60S ribosomal protein L12 (LOC100789561) in Glycine max [I1LZ47]

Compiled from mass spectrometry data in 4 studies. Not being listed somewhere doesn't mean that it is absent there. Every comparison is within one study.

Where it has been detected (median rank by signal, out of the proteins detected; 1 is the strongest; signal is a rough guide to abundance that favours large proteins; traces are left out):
• alternative protein food: rank 140 of 4300 (1 study)
• seed: rank 190 of 3500 (1 study)
• radicle: rank 1700 of 3100 (1 study)
• root: rank 2500 of 5500 (1 study)